Saccharomyces cerevisiae NAD-capped RNA hydrolase NPY1 (NPY1)

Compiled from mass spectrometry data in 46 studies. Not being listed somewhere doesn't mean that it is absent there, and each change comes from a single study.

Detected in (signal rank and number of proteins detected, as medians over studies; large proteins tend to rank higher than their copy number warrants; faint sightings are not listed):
  cultured cells  #1700 of 3600 (42 studies, middle half 1400 to 2100)
  meiotic cells  #1500 of 2600 (1 study)

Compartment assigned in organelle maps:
  cytosol (UniProt gives peroxisome)  yeast cells

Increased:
  37 °C for 60 min vs 25 °C, Hsf1-depleted Msn2/4-deleted cells — Saccharomyces cerevisiae cells — 3.3-fold (n=3)
  Hsf1 depletion with Msn2/Msn4 deletion vs wild type, at 37 °C for 60 min — Saccharomyces cerevisiae cells — 4.4-fold (n=3)
  Hsf1 depletion with Msn2/Msn4 deletion vs wild type, at 42 °C for 60 min — Saccharomyces cerevisiae cells — 2.6-fold (n=3)
  8 mM DTT (2 h) vs untreated — whole-cell homogenate of Saccharomyces cerevisiae (strain SSY122) cells grown in SCD medium — 1.9-fold (n=3)

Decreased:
  NatA catalytic subunit (naa10) knockout vs wild type, both in synthetic complete medium at 30 °C — BY4741 yeast cells — 2.7-fold (n=4)
  NatA knockout vs wild type, both grown on glycerol — BY4741 yeast cells — 2.2-fold (n=3)
  npy1 deletion vs wild type — BY4742 yeast cells grown in YPD medium — 4.1-fold (n=3)
  rrp6 deletion vs wild type, both naive — Saccharomyces cerevisiae BY4741 rrp6 deletion cells vs Saccharomyces cerevisiae BY4741 wild-type cells — 2.9-fold (n=4)
  Sam37 S194E,S199E,T201E phosphomimetic mutant vs wild type, both at 37 °C — mitochondria isolated from Saccharomyces cerevisiae YPH499 cells — 1.8-fold (n=4)